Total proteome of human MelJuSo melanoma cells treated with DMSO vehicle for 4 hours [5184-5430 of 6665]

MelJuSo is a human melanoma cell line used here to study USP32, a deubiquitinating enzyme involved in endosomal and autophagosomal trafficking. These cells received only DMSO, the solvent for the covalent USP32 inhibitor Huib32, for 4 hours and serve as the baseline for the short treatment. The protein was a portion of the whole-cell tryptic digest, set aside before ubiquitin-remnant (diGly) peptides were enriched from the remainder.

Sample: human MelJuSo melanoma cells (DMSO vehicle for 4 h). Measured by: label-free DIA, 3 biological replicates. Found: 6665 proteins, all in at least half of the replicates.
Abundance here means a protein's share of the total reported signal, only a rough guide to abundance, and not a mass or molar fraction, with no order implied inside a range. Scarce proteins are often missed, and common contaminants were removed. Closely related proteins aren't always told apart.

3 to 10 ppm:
Gene	Protein
ABHD12	Lysophosphatidylserine lipase ABHD12
ACOT7L	Putative cytosolic acyl coenzyme A thioester hydrolase-like
ACSF3	Malonate--CoA ligase ACSF3, mitochondrial
ACTMAP	Actin maturation protease
ADARB1	Double-stranded RNA-specific editase 1
ADIPOR1	Adiponectin receptor protein 1
AFTPH	Aftiphilin
AGO1	Protein argonaute-1
ANKLE2	Ankyrin repeat and LEM domain-containing protein 2
ANKRD40	Ankyrin repeat domain-containing protein 40
ANKRD50	Ankyrin repeat domain-containing protein 50
AP4M1	AP-4 complex subunit mu-1
ARHGAP5	Rho GTPase-activating protein 5
ARL6IP6	ADP-ribosylation factor-like protein 6-interacting protein 6
ARV1	Protein ARV1
ASB9	Ankyrin repeat and SOCS box protein 9
ASCC1	Activating signal cointegrator 1 complex subunit 1
ATAD5	ATPase family AAA domain-containing protein 5
ATG2A	Autophagy-related protein 2 homolog A
ATRAID	All-trans retinoic acid-induced differentiation factor
B3GALT6	Beta-1,3-galactosyltransferase 6
BCAS3	BCAS3 microtubule associated cell migration factor
BCKDK	Branched-chain alpha-ketoacid dehydrogenase kinase
BORCS7	BLOC-1-related complex subunit 7
C1GALT1C1	C1GALT1-specific chaperone 1
CBX4	E3 SUMO-protein ligase CBX4
CCDC51	Mitochondrial potassium channel
CCDC97	Coiled-coil domain-containing protein 97
CCNE2	G1/S-specific cyclin-E2
CCS	Copper chaperone for superoxide dismutase
CDK17	Cyclin-dependent kinase 17
CHD7	Chromodomain-helicase-DNA-binding protein 7
CIB1	Calcium and integrin-binding protein 1
CIR1	Corepressor interacting with RBPJ 1
COL19A1	Collagen alpha-1(XIX) chain
COPRS	Coordinator of PRMT5 and differentiation stimulator
COQ8A	Atypical kinase COQ8A, mitochondrial
CRADD	Death domain-containing protein CRADD
CSNK1E	Casein kinase I isoform epsilon
CSNK1G3	Casein kinase I isoform gamma-3
CUEDC2	CUE domain-containing protein 2
DCAKD	Dephospho-CoA kinase domain-containing protein
DDX12P/DDX11	Putative ATP-dependent DNA helicase DDX12
DMXL2	DmX-like protein 2
DNAJC5	DnaJ homolog subfamily C member 5
DNM3	Dynamin-3
DROSHA	Ribonuclease 3
DTNBP1	Dysbindin
DYNC2H1	Cytoplasmic dynein 2 heavy chain 1
E2F3	Transcription factor E2F3
EMB	Embigin
ENTPD6	Ectonucleoside triphosphate diphosphohydrolase 6
ERAP2	Endoplasmic reticulum aminopeptidase 2
ERMP1	Endoplasmic reticulum metallopeptidase 1
EXOC6B	Exocyst complex component 6B
FAM219A	Protein FAM219A
FANCA	Fanconi anemia group A protein
FEM1B	Protein fem-1 homolog B
FER	Tyrosine-protein kinase Fer
FRMD6	FERM domain-containing protein 6
FSD1	Fibronectin type III and SPRY domain-containing protein 1
GABPB1	GA-binding protein subunit beta-1
GCC1	GRIP and coiled-coil domain-containing protein 1
GDAP2	Ganglioside-induced differentiation-associated protein 2
GPR180	Integral membrane protein GPR180
GRK6	G protein-coupled receptor kinase 6
HEPHL1	Ferroxidase HEPHL1
HMG20B	SWI/SNF-related matrix-associated actin-dependent regulator of chromatin subfamily E member 1-related
HMGN2	Non-histone chromosomal protein HMG-17
HOMER3	Homer protein homolog 3
HSD17B7	3-keto-steroid reductase/17-beta-hydroxysteroid dehydrogenase 7
IL21	Interleukin-21
IMPA2	Inositol monophosphatase 2
ING5	Inhibitor of growth protein 5
INO80E	INO80 complex subunit E
INSR	Insulin receptor
INTS15	Integrator complex subunit 15
ITSN1	Intersectin-1
JADE1	Protein Jade-1
JAM3	Junctional adhesion molecule C
JPH1	Junctophilin-1
KBTBD4	Kelch repeat and BTB domain-containing protein 4
KDM2B	Lysine-specific demethylase 2B
KEAP1	Kelch-like ECH-associated protein 1
KIN	DNA/RNA-binding protein KIN17
KLHDC4	Kelch domain-containing protein 4
KLHL12	Kelch-like protein 12
KMT2A	Histone-lysine N-methyltransferase 2A
LCLAT1	Lysocardiolipin acyltransferase 1
LHFPL6	LHFPL tetraspan subfamily member 6 protein
LIG4	DNA ligase 4
LIX1L	LIX1-like protein
LRP12	Low-density lipoprotein receptor-related protein 12
MAGEA3/MAGEA12	Melanoma-associated antigen 3
MANEA	Glycoprotein endo-alpha-1,2-mannosidase
MAP2K7	Dual specificity mitogen-activated protein kinase kinase 7
MED12	Mediator of RNA polymerase II transcription subunit 12
MEN1	Menin
MICA	MHC class I polypeptide-related sequence A
MIF4GD	MIF4G domain-containing protein
MIS18BP1	Mis18-binding protein 1
MMGT1	ER membrane protein complex subunit 5
MMP3	Stromelysin-1
MPDZ	Multiple PDZ domain protein
MRPL33	Large ribosomal subunit protein bL33m
MSMO1	Methylsterol monooxygenase 1
MT-ND2	NADH-ubiquinone oxidoreductase chain 2
MTMR9	Myotubularin-related protein 9
MTRF1L	Peptide chain release factor 1-like, mitochondrial
MYO10	Unconventional myosin-X
NACC2/NACC1	Nucleus accumbens-associated protein 2
NAT1	Arylamine N-acetyltransferase 1
NDUFAF1	Complex I intermediate-associated protein 30, mitochondrial
NECTIN3	Nectin-3
NGLY1	Peptide-N(4)-(N-acetyl-beta-glucosaminyl)asparagine amidase
NIPBL	Nipped-B-like protein
NME4	Nucleoside diphosphate kinase, mitochondrial
NME6	Nucleoside diphosphate kinase 6
NSMCE2	E3 SUMO-protein ligase NSE2
NUB1	NEDD8 ultimate buster 1
ORC1	Origin recognition complex subunit 1
OSBPL6	Oxysterol-binding protein-related protein 6
OTUD5	OTU domain-containing protein 5
PAM	Peptidyl-glycine alpha-amidating monooxygenase
PARL	Presenilin-associated rhomboid-like protein, mitochondrial
PARP12	Protein mono-ADP-ribosyltransferase PARP12
PARP2	Poly [ADP-ribose] polymerase 2
PBX2	Pre-B-cell leukemia transcription factor 2
PCIF1	mRNA (2'-O-methyladenosine-N(6)-)-methyltransferase
PDZD8	PDZ domain-containing protein 8
PGS1	CDP-diacylglycerol--glycerol-3-phosphate 3-phosphatidyltransferase, mitochondrial
PIAS1	E3 SUMO-protein ligase PIAS1
PIKFYVE	1-phosphatidylinositol 3-phosphate 5-kinase
PIP4P1	Type 1 phosphatidylinositol 4,5-bisphosphate 4-phosphatase
PKNOX1	Homeobox protein PKNOX1
PLEKHA3	Pleckstrin homology domain-containing family A member 3
POLB	DNA polymerase beta
POLE2	DNA polymerase epsilon subunit 2
POLR2K	DNA-directed RNA polymerases I, II, and III subunit RPABC4
POP4	Ribonuclease P protein subunit p29
PPDPF	Pancreatic progenitor cell differentiation and proliferation factor
PRELID1	PRELI domain-containing protein 1, mitochondrial
PRKACA	cAMP-dependent protein kinase catalytic subunit alpha
PRKACB	cAMP-dependent protein kinase catalytic subunit beta
PSMC3IP	Homologous-pairing protein 2 homolog
PTEN	Phosphatidylinositol 3,4,5-trisphosphate 3-phosphatase and dual-specificity protein phosphatase PTEN
PTPN14	Tyrosine-protein phosphatase non-receptor type 14
PTPRG	Receptor-type tyrosine-protein phosphatase gamma
PXMP2	Peroxisomal membrane protein 2
RAB6B	Ras-related protein Rab-6B
RAB9B	Ras-related protein Rab-9B
RABL3	Rab-like protein 3
RALBP1	RalA-binding protein 1
RASAL2	Ras GTPase-activating protein nGAP
RASSF8	Ras association domain-containing protein 8
RBM38	RNA-binding protein 38
RBPMS	RNA-binding protein with multiple splicing
RBSN	Rabenosyn-5
RC3H2	Roquin-2
RCE1	CAAX prenyl protease 2
RCHY1	RING finger and CHY zinc finger domain-containing protein 1
REEP4	Receptor expression-enhancing protein 4
RELCH	RAB11-binding protein RELCH
RFX5	DNA-binding protein RFX5
RICTOR	Rapamycin-insensitive companion of mTOR
RMND5A	E3 ubiquitin-protein transferase RMND5A
RNF169	E3 ubiquitin-protein ligase RNF169
RNF185	E3 ubiquitin-protein ligase RNF185
ROMO1	Reactive oxygen species modulator 1
RPUSD1	RNA pseudouridylate synthase domain-containing protein 1
RXRB	Retinoic acid receptor RXR-beta
SASS6	Spindle assembly abnormal protein 6 homolog
SCIN	Scinderin
SDF2	Stromal cell-derived factor 2
SELENOM	Selenoprotein M
SERINC5	Serine incorporator 5
SETD2	Histone-lysine N-methyltransferase SETD2
SHPRH	E3 ubiquitin-protein ligase SHPRH
SIPA1L2	Signal-induced proliferation-associated 1-like protein 2
SLC23A2	Solute carrier family 23 member 2
SLC25A16	Solute carrier family 25 member 16
SLC25A20	Mitochondrial carnitine/acylcarnitine carrier protein
SLC39A1	Zinc transporter ZIP1
SLC39A6	Zinc transporter ZIP6
SLC52A2	Solute carrier family 52, riboflavin transporter, member 2
SMARCAL1	SWI/SNF-related matrix-associated actin-dependent regulator of chromatin subfamily A-like protein 1
SMG7	Nonsense-mediated mRNA decay factor SMG7
SMYD2	N-lysine methyltransferase SMYD2
SNX18	Sorting nexin-18
SPCS1	Signal peptidase complex subunit 1
SPIRE1	Protein spire homolog 1
SSNA1	Microtubule nucleation factor SSNA1
STK38	Serine/threonine-protein kinase 38
SUPT3H	Transcription initiation protein SPT3 homolog
TAB2	TGF-beta-activated kinase 1 and MAP3K7-binding protein 2
TAF3	Transcription initiation factor TFIID subunit 3
TAF9B	Transcription initiation factor TFIID subunit 9B
TAMM41	Phosphatidate cytidylyltransferase, mitochondrial
TANC2	Protein TANC2
TANGO6	Transport and Golgi organization protein 6 homolog
TAOK1	Serine/threonine-protein kinase TAO1
TAOK2	Serine/threonine-protein kinase TAO2
TCF20	Transcription factor 20
TENM3	Teneurin-3
TERF2	Telomeric repeat-binding factor 2
TIPIN	TIMELESS-interacting protein
TLK1	Serine/threonine-protein kinase tousled-like 1
TLK2	Serine/threonine-protein kinase tousled-like 2
TLN2	Talin-2
TMEM127	Transmembrane protein 127
TMEM181	Transmembrane protein 181
TMEM94	Transmembrane protein 94
TMT1B	Thiol S-methyltransferase TMT1B
TNRC6A	Trinucleotide repeat-containing gene 6A protein
TNRC6B	Trinucleotide repeat-containing gene 6B protein
TOMM6	Mitochondrial import receptor subunit TOM6 homolog
TRAPPC6B	Trafficking protein particle complex subunit 6B
TRIM4	E3 ubiquitin-protein ligase TRIM4
TRIM65	E3 ubiquitin-protein ligase TRIM65
TRMT61B	tRNA (adenine(58)-N(1))-methyltransferase, mitochondrial
TTC13	Tetratricopeptide repeat protein 13
TTF1	Transcription termination factor 1
TUBGCP5	Gamma-tubulin complex component 5
TXNDC15	Thioredoxin domain-containing protein 15
TYW3	tRNA wybutosine-synthesizing protein 3 homolog
TYW5	tRNA wybutosine-synthesizing protein 5
UBAC1	Ubiquitin-associated domain-containing protein 1
UBALD2	UBA-like domain-containing protein 2
UBL3	Ubiquitin-like protein 3
UBN1	Ubinuclein-1
UBTD1	Ubiquitin domain-containing protein 1
USE1	Vesicle transport protein USE1
USP53	Ubiquitin carboxyl-terminal hydrolase 53
VPS26C	Vacuolar protein sorting-associated protein 26C
VRK2	Serine/threonine-protein kinase VRK2
WARS2	Tryptophan--tRNA ligase, mitochondrial
WDFY3	WD repeat and FYVE domain-containing protein 3
WDR81	WD repeat-containing protein 81
WDR91	WD repeat-containing protein 91
XPR1	Solute carrier family 53 member 1
YIPF6	Protein YIPF6
ZFC3H1	Zinc finger C3H1 domain-containing protein
ZFYVE1	Zinc finger FYVE domain-containing protein 1
ZMYM1	Zinc finger MYM-type protein 1
ZNF148	Zinc finger protein 148
ZNF768	Zinc finger protein 768
ZNHIT6	Box C/D snoRNA protein 1